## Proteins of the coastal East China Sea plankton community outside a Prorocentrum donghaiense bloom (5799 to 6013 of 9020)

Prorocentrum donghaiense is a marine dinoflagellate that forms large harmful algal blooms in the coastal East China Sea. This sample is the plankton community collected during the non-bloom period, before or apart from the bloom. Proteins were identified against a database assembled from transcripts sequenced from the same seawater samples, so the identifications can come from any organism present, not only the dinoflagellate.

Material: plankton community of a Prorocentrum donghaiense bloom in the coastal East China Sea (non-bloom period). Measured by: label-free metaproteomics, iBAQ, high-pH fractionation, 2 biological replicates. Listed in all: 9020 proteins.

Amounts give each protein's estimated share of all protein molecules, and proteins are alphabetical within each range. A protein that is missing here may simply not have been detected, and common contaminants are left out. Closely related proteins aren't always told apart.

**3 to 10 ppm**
  CL10308.Contig3_All, 1-485 250 1704 predicted protein from Micromonas sp. RCC299
  CL11094.Contig6_All, 1-514 74 1615 predicted protein from Ostreococcus lucimarinus
  CL12567.Contig5_All, 1-217 4 654 hypothetical protein THAOC_08056 from Thalassiosira oceanica
  CL12955.Contig4_All, 1-615 125 1969 U2 snRNP auxilliary factor, large subunit, splicing factor from Medicago truncatula
  CL13022.Contig2_All, 1-223 2 670 light-harvesting protein, partial from Symbiodinium sp. C3
  CL13926.Contig4_All, 1-388 20 1183 hypothetical protein AURANDRAFT_66063 from Aureococcus anophagefferens
  CL14098.Contig3_All, 1-215 60 704 plastid photosystem II subunit U from Dinophysis acuminata
  CL1417.Contig2_All, 1-412 344 1579 PREDICTED: DEAD-box ATP-dependent RNA helicase 20 from Nicotiana sylvestris
  CL14977.Contig2_All, 1-142 33 458 60S ribosomal protein L23a from Phytophthora infestans
  CL15525.Contig17_All
  CL156.Contig4_All, 1-487 158 1618 predicted protein from Micromonas sp. RCC299
  CL15720.Contig1_All
  CL16992.Contig1_All, 1-379 401 1537 protochlorophyllide reductase chloroplast precursor from Physcomitrella patens
  CL17569.Contig2_All, 1-383 25 1173 hypothetical protein AURANDRAFT_71143 from Aureococcus anophagefferens
  CL18348.Contig1_All, 1-187 41 601 predicted protein from Physcomitrella patens
  CL1851.Contig1_All, 1-503 91 1599 hypothetical protein AURANDRAFT_26083 from Aureococcus anophagefferens
  CL18692.Contig2_All, 1-288 117 980 PREDICTED: cysteine proteinase RD21a-like from Nelumbo nucifera
  CL19046.Contig4_All, Protein cbbX homolog, chloroplastic from Rhodomonas salina
  CL19580.Contig2_All, 1-346 57 1094 predicted protein from Thalassiosira pseudonana
  CL20070.Contig1_All, 1-187 140 700 mitochondrial ATP synthase oligomycin sensitivity-conferring protein, partial from Karlodinium veneficum
  CL2150.Contig1_All, 1-137 15 425 hypothetical protein AURANDRAFT_59240 from Aureococcus anophagefferens
  CL2177.Contig2_All, 1-251 82 834 chloroplast light harvesting complex protein from Heterocapsa triquetra
  CL22885.Contig1_All, 1-439 30 1346 fructose-bisphosphate aldolase from Thalassiosira pseudonana
  CL2315.Contig2_All, 1-224 398 1069 carbonic anhydrase from Oxyrrhis marina
  CL2343.Contig3_All, 1-456 145 1512 Protein disulfide-isomerase, PDIA-5 Membrane from Chondrus crispus
  CL2424.Contig2_All, 1-776 198 2525 SCY1 protein kinase from Saprolegnia parasitica
  CL28334.Contig1_All, 1-173 94 612 hypothetical protein EMIHUDRAFT_373753 from Emiliania huxleyi
  CL295.Contig2_All, 1-1433 952 5250 hypothetical protein THAOC_18661, partial from Thalassiosira oceanica
  CL29792.Contig2_All, 1-399 35 1231 hypothetical protein THAOC_01102 from Thalassiosira oceanica
  CL30517.Contig1_All_3
  CL30606.Contig2_All, 1-384 58 1209 component of cytosolic 80S ribosome and 60S large subunit from Volvox carteri
  CL31673.Contig2_All
  CL317.Contig2_All, 1-307 4 924 hypothetical protein SORBIDRAFT_06g014470 from Sorghum bicolor
  CL32906.Contig2_All, 1-351 205 1257 hypothetical protein AURANDRAFT_59110 from Aureococcus anophagefferens
  CL35709.Contig3_All, 1-535 30 1634 predicted protein from Micromonas sp. RCC299
  CL36388.Contig3_All
  CL36663.Contig3_All, 1-349 269 1315 phosphoprotein phosphatase/ protein kinase from Arabidopsis lyrata
  CL3882.Contig2_All, 1-968 90 2993 predicted protein from Micromonas sp. RCC299
  CL40753.Contig2_All, 1-366 11 1108 hypothetical protein H257_12238 from Aphanomyces astaci
  CL43326.Contig2_All, 1-397 106 1296 cAMP-dependent protein kinase regulatory subunit from Phytophthora infestans
  CL4494.Contig4_All, 1-389 4 1170 predicted protein from Micromonas sp. RCC299
  CL45479.Contig2_All, 1-346 107 1144 hypothetical protein EMIHUDRAFT_118625 from Emiliania huxleyi
  CL46236.Contig1_All, 1-352 150 1205 microtubule-associated protein from Volvox carteri
  CL4774.Contig3_All, 1-429 10 1296 Heat shock protein 90 from Ectocarpus siliculosus
  CL47818.Contig1_All, 1-205 83 697 predicted protein, partial from Micromonas pusilla
  CL48528.Contig1_All, 1-482 2 1447 hypothetical protein PHYSODRAFT_358803 from Phytophthora sojae
  CL48801.Contig1_All, 1-300 181 1080 aldo-keto oxidoreductase from Thalassiosira pseudonana
  CL49161.Contig3_All, 1-622 105 1970 glycyl-tRNA synthetase from Emiliania huxleyi
  CL49191.Contig1_All, 1-279 27 863 prohibitin from Karlodinium veneficum
  CL4993.Contig2_All, 1-185 65 619 hypothetical protein EMIHUDRAFT_435675, partial from Emiliania huxleyi
  CL51805.Contig2_All, 1-232 99 794 synaptobrevin-like protein from Noctiluca scintillans
  CL52793.Contig2_All, 1-801 94 2496 hypothetical protein COCSUDRAFT_27748 from Coccomyxa subellipsoidea
  CL5333.Contig3_All, 1-426 58 1335 translation factor elongation factor ef-tu from Thalassiosira pseudonana
  CL53450.Contig1_All, 1-403 2143 3351 Glycosyl hydrolase, family 13, catalytic domain from Ostreococcus tauri
  CL54238.Contig1_All, 1-564 41 1732 PREDICTED: SRSF protein kinase 1-like from Setaria italica
  CL54839.Contig2_All, 1-306 64 981 hypothetical protein EMIHUDRAFT_356218 from Emiliania huxleyi
  CL55840.Contig1_All, 1-241 4 726 PREDICTED: DEAD-box ATP-dependent RNA helicase 20 from Musa acuminata
  CL5634.Contig1_All, 1-260 75 854 hypothetical protein CHLREDRAFT_132186 from Chlamydomonas reinhardtii
  CL57375.Contig2_All, 1-324 68 1039 peptidyl-prolyl cis-trans isomerase from Phytophthora parasitica
  CL59342.Contig1_All, 1-368 195 1298 hypothetical protein AURANDRAFT_64414 from Aureococcus anophagefferens
  CL59742.Contig2_All, 1-252 94 849 hypothetical protein EMIHUDRAFT_359285 from Emiliania huxleyi
  CL59814.Contig2_All, 1-474 193 1614 hypothetical protein AURANDRAFT_39495 from Aureococcus anophagefferens
  CL61056.Contig2_All, 1-397 58 1248 PREDICTED: aspartate aminotransferase, cytoplasmic from Brachypodium distachyon
  CL61840.Contig2_All, 1-404 40 1251 hypothetical protein JCGZ_21354 from Jatropha curcas
  CL62231.Contig1_All, 1-485 337 1791 hypothetical protein F442_03639 from Phytophthora parasitica
  CL62675.Contig1_All, 1-556 260 1927 hypothetical protein GUITHDRAFT_159665 from Guillardia theta
  CL64200.Contig1_All, 1-271 12 824 PREDICTED: WEB family protein At3g02930, chloroplastic from Cucumis melo
  CL64517.Contig2_All, 1-317 2 952 PREDICTED: uncharacterized protein LOC100832462 from Brachypodium distachyon
  CL6489.Contig3_All, 1-254 27 788 60S ribosomal protein L7a-2 from Phytophthora infestans
  CL6623.Contig2_All, 1-669 129 2135 hypothetical protein EMIHUDRAFT_468499 from Emiliania huxleyi
  CL6714.Contig3_All
  CL68339.Contig1_All, 1-370 111 1220 phosphatidylinositol-4-phosphate 5 from Nannochloropsis gaditana
  CL68422.Contig3_All, 1-655 48 2012 hypothetical protein GUITHDRAFT_90545 from Guillardia theta
  CL68841.Contig6_All, 1-324 1 972 methionine S-adenosyl transferase from Asterionella glacialis
  CL68852.Contig2_All, 1-193 70 648 ribosomal protein S7 from Karlodinium veneficum
  CL739.Contig2_All, 1-318 1 954 hypothetical protein THAOC_02710 from Thalassiosira oceanica
  CL7495.Contig1_All, 1-200 65 664 peridinin-chl a protein from Heterocapsa pygmaea
  CL7593.Contig4_All, 1-189 134 700 60S ribosomal protein L6 (YL 16 like) from Cyanophora paradoxa
  CL7618.Contig10_All, 1-1706 45 5162 PREDICTED: clathrin heavy chain 1 from Brachypodium distachyon
  CL7755.Contig2_All, 1-222 60 725 unknown from Medicago truncatula
  CL8313.Contig1_All, 1-279 352 1188 unknown from Prorocentrum minimum
  CL9176.Contig2_All, 1-126 50 427 hypothetical protein from Pfiesteria piscicida
  CL9256.Contig2_All, 1-202 142 747 hypothetical protein EMIHUDRAFT_434925 from Emiliania huxleyi
  THAPSDRAFT_2779, 1-432 358 1653 Arginine biosynthesis bifunctional protein ArgJ, mitochondrial from Thalassiosira pseudonana
  Unigene100511_All, 1-367 136 1236 hypothetical protein F444_20138 from Phytophthora parasitica
  Unigene10102_All
  Unigene101116_All, 1-193 46 624 predicted protein from Phaeodactylum tricornutum
  Unigene102211_All
  Unigene102932_All, 1-497 131 1621 conserved unknown protein from Ectocarpus siliculosus
  Unigene103820_All, 1-286 125 982 hypothetical protein EMIHUDRAFT_113322 from Emiliania huxleyi
  Unigene104623_All, 1-164 161 652 unnamed protein product from Chondrus crispus
  Unigene105502_All, 1-200 1 600 hypothetical protein CHLNCDRAFT_48732 from Chlorella variabilis
  Unigene1096_All, 1-1016 250 3297 unnamed protein product from Blastocystis hominis
  Unigene110060_All, 1-146 23 460 predicted protein from Phaeodactylum tricornutum
  Unigene11166_All, 1-134 3 404 unknown from Picea sitchensis
  Unigene116965_All from Crypthecodinium cohnii
  Unigene117017_All, 1-243 1 729 unknown from Picea sitchensis
  Unigene117254_All, 1-541 3 1625 predicted protein from Bathycoccus prasinos
  Unigene11763_All, 1-165 19 513 hypothetical protein SORBIDRAFT_06g019800 from Sorghum bicolor
  Unigene118100_All, 1-711 68 2200 hypothetical protein SELMODRAFT_270204 from Selaginella moellendorffii
  Unigene118_All, 1-440 56 1375 beta-tubulin from Euglena gracilis
  Unigene120048_All, 1-122 233 598 hypothetical protein SDRG_11778 from Saprolegnia diclina
  Unigene120438_All, 1-382 218 1363 hypothetical protein F443_10485 from Phytophthora parasitica
  Unigene121247_All, 1-219 253 909 conserved unknown protein from Ectocarpus siliculosus
  Unigene121380_All, 1-160 223 702 hypothetical protein GUITHDRAFT_108595 from Guillardia theta
  Unigene122823_All from Symbiodinium sp. C3
  Unigene122828_All, 1-213 224 862 glutathione S-transferase isoform 1 from Galdieria sulphuraria
  Unigene12467_All
  Unigene124728_All, 1-129 21 407 60 ribosomal protein L14 from Zea mays
  Unigene126511_All, 1-308 53 976 hypothetical protein THAOC_02488 from Thalassiosira oceanica
  Unigene126943_All, 1-375 27 1151 actin, partial from Syntrichia caninervis
  Unigene13270_All, 1-157 114 584 calmodulin isoform 1 from Galdieria sulphuraria
  Unigene137486_All, 1-507 12 1532 CAMK/CDPK protein kinase from Saprolegnia diclina
  Unigene137547_All, 1-266 1 798 methionine S-adenosyl transferase from Euglena gracilis
  Unigene139773_All, 1-255 141 905 hypothetical protein SELMODRAFT_90693 from Selaginella moellendorffii
  Unigene139846_All, 1-424 415 1686 hypothetical protein SPRG_01078 from Saprolegnia parasitica
  Unigene140466_All
  Unigene141547_All, 1-609 121 1947 heat shock protein 70 from Galdieria sulphuraria
  Unigene141551_All, 1-444 164 1495 Tetratricopeptide repeat from Ostreococcus tauri
  Unigene141987_All, 1-488 64 1527 myo-inositol-1-phosphate synthase from Chlamydomonas reinhardtii
  Unigene142768_All, 1-280 80 919 hypothetical protein EMIHUDRAFT_211661 from Emiliania huxleyi
  Unigene143016_All, 1-258 95 868 predicted protein from Micromonas sp. RCC299
  Unigene143118_All, 1-361 67 1149 hypothetical protein EMIHUDRAFT_435339 from Emiliania huxleyi
  Unigene145194_All, 1-243 4 732 20S proteasome subunit beta 2 from Nannochloropsis gaditana
  Unigene146182_All, 1-241 36 758 hypothetical protein THAOC_01550 from Thalassiosira oceanica
  Unigene146490_All, 1-309 3 929 glutaryl- mitochondrial precursor from Nannochloropsis gaditana
  Unigene159604_All, 1-446 196 1533 conserved unknown protein from Ectocarpus siliculosus
  Unigene160296_All, 1-251 6 758 40S ribosomal protein S2 from Populus trichocarpa
  Unigene161813_All, 1-366 127 1224 conserved unknown protein from Ectocarpus siliculosus
  Unigene162226_All_1
  Unigene164048_All, 1-270 56 865 PREDICTED: myb-like protein X isoform X1 from Brassica rapa
  Unigene165639_All, 1-266 68 865 short chain dehydrogenase reductase from Nannochloropsis gaditana
  Unigene166826_All, 1-172 3 518 Fibrillarin from Coccomyxa subellipsoidea
  Unigene1694_All, 1-398 50 1243 papain family cysteine protease containing protein from Nannochloropsis gaditana
  Unigene171913_All, 1-370 185 1294 proliferation-associated protein 2G4 from Emiliania huxleyi
  Unigene172692_All, 1-1349 21 4067 hypothetical protein H310_13525 from Aphanomyces invadans
  Unigene175618_All, 1-342 73 1098 glyceraldehyde-3-phosphate dehydrogenase from Alexandrium fundyense
  Unigene176721_All, 1-645 13 1947 hypothetical protein THAOC_16090, partial from Thalassiosira oceanica
  Unigene177221_All, 1-570 100 1809 anthranilate synthase from Nannochloropsis gaditana
  Unigene178326_All
  Unigene179149_All, 1-367 3 1103 light-harvesting protein, partial from Symbiodinium sp. C3
  Unigene182542_All, 1-185 154 708 hypothetical protein THAOC_37491 from Thalassiosira oceanica
  Unigene184477_All, 1-287 46 906 hypothetical protein L917_09485, partial from Phytophthora parasitica
  Unigene20486_All, 1-618 141 1994 unnamed protein product from Blastocystis hominis
  Unigene21498_All, 1-186 98 655 unknown from Picea sitchensis
  Unigene217370_All
  Unigene22077_All, 1-421 599 1861 COG0216: Protein chain release factor A (ISS) from Ostreococcus tauri
  Unigene22156_All, 1-719 400 2556 hypothetical protein COCSUDRAFT_46416 from Coccomyxa subellipsoidea
  Unigene23625_All, 1-389 1 1167 60S ribosomal protein L3 from Saprolegnia parasitica
  Unigene23684_All, 1-521 72 1634 ATP-dependent RNA helicase DBP2, putative from Chondrus crispus
  Unigene24467_All
  Unigene25170_All from Symbiodinium microadriaticum
  Unigene26077_All, 1-341 215 1237 predicted protein from Physcomitrella patens
  Unigene264484_All
  Unigene26493_All
  Unigene26725_All, 1-211 1 633 predicted protein from Micromonas pusilla
  Unigene2781_All, 1-378 283 1416 hypothetical protein GUITHDRAFT_156870 from Guillardia theta
  Unigene281882_All, 1-129 6 392 unknown from Heterocapsa rotundata
  Unigene29052_All, 1-231 29 721 hypothetical protein THAOC_07682 from Thalassiosira oceanica
  Unigene305065_All, 1-390 1 1170 flagellar radial spoke protein 6 from Selaginella moellendorffii
  Unigene306181_All, 1-172 11 526 predicted protein from Hordeum vulgare
  Unigene306736_All, 1-175 16 540 PREDICTED: 60S ribosomal protein L17-2-like from Cucumis sativus
  Unigene309265_All, 1-129 3 389 predicted protein from Physcomitrella patens
  Unigene3101_All, 1-367 3 1103 hypothetical protein EMIHUDRAFT_104009 from Emiliania huxleyi
  Unigene32273_All, 1-331 904 1896 hypothetical protein EMIHUDRAFT_452258 from Emiliania huxleyi
  Unigene347_All, 1-106 1 318 peridinin chlorophyll-a binding protein apoprotein precursor from Symbiodinium sp. RKT-203
  Unigene40352_All, 1-286 103 960 hypothetical protein AURANDRAFT_63137 from Aureococcus anophagefferens
  Unigene41766_All, 1-242 383 1108 hypothetical protein AURANDRAFT_63137 from Aureococcus anophagefferens
  Unigene42145_All, 1-173 42 560 ribosomal protein L11 from Karlodinium veneficum
  Unigene422634_All, 1-268 5 808 hypothetical protein GUITHDRAFT_163200 from Guillardia theta
  Unigene42559_All, 1-348 162 1205 shaggy-like kinase from Heterocapsa triquetra
  Unigene445382_All, 1-201 140 742 hypothetical protein THAOC_16069 from Thalassiosira oceanica
  Unigene44614_All, 1-135 87 491 predicted protein from Physcomitrella patens
  Unigene45762_All, 1-217 140 790 hypothetical protein GUITHDRAFT_140128 from Guillardia theta
  Unigene4642_All, 1-369 262 1368 predicted protein from Micromonas sp. RCC299
  Unigene46629_All, 1-220 83 742 hypothetical protein AURANDRAFT_68492, partial from Aureococcus anophagefferens
  Unigene473978_All, 1-245 108 842 hypothetical protein GUITHDRAFT_70552 from Guillardia theta
  Unigene476156_All
  Unigene48894_All, 1-323 119 1087 NAD-dependent malate dehydrogenase from Emiliania huxleyi
  Unigene51352_All
  Unigene5669_All, 1-438 4 1317 hypothetical protein OsJ_25689 from Oryza sativa
  Unigene56773_All, 1-127 58 438 hypothetical protein THAOC_03656 from Thalassiosira oceanica
  Unigene57984_All
  Unigene59695_All, 1-269 1871 2677 hypothetical protein AURANDRAFT_13380, partial from Aureococcus anophagefferens
  Unigene61621_All, 1-407 103 1323 conserved unknown protein from Ectocarpus siliculosus
  Unigene61960_All, 1-279 169 1005 PREDICTED: mitochondrial uncoupling protein 5 from Eucalyptus grandis
  Unigene62133_All
  Unigene6332_All, 1-292 196 1071 PREDICTED: serine/threonine-protein kinase HT1-like isoform X2 from Eucalyptus grandis
  Unigene65799_All, 1-352 221 1276 hypothetical protein THAOC_34644 from Thalassiosira oceanica
  Unigene65830_All, 1-180 128 667 hypothetical protein GUITHDRAFT_142682 from Guillardia theta
  Unigene65_All, 1-138 2 415 light-harvesting protein, partial from Symbiodinium sp. C3
  Unigene67279_All, 1-191 1 573 hypothetical protein EMIHUDRAFT_248984 from Emiliania huxleyi
  Unigene68648_All, 1-268 76 879 high molecular weight glutenin subunit x from Secale cereale
  Unigene6900_All, 1-444 1 1332 PREDICTED: H/ACA ribonucleoprotein complex subunit 4 from Eucalyptus grandis
  Unigene69088_All
  Unigene70553_All, 1-267 11 811 hypothetical protein EUTSA_v10025782mg from Eutrema salsugineum
  Unigene72215_All, 1-163 3 491 ribosomal protein l12 from Nannochloropsis gaditana
  Unigene78864_All, 1-456 13 1380 unnamed protein product from Triticum aestivum
  Unigene79708_All, 1-580 82 1821 hypothetical protein PPTG_13786 from Phytophthora parasitica
  Unigene79817_All, 1-665 391 2385 kinesin-like protein with TPR domains from Volvox carteri
  Unigene80337_All, 1-375 444 1568 hypothetical protein TRIUR3_01659 from Triticum urartu
  Unigene81901_All, 1-157 183 653 dUTP pyrophosphatase from Saprolegnia diclina
  Unigene82755_All
  Unigene83472_All, 1-556 130 1797 unnamed protein product from Albugo laibachii
  Unigene84867_All, 1-301 132 1034 hypothetical protein SORBIDRAFT_03g001760 from Sorghum bicolor
  Unigene85248_All, 1-172 174 689 conserved unknown protein from Ectocarpus siliculosus
  Unigene87185_All, 1-184 61 612 single domain cyclophilin-type peptidyl-prolyl cis-trans protein from Prorocentrum minimum
  Unigene89033_All, 1-315 2 946 vacuolar H+-ATPase V1 sector, subunit B from Emiliania huxleyi
  Unigene89690_All, 1-269 212 1018 predicted protein from Phaeodactylum tricornutum
  Unigene89832_All, 1-132 3 398 peridinin chlorophyll-a binding protein apoprotein precursor from Symbiodinium pilosum
  Unigene9092_All
  Unigene96865_All, 1-92 29 304 thioredoxin-like protein from Phytophthora infestans
  Unigene9819_All
  Unigene99177_All, 1-192 202 777 hypothetical protein H310_11507 from Aphanomyces invadans
  Unigene99924_All, 1-429 64 1350 predicted protein from Thalassiosira pseudonana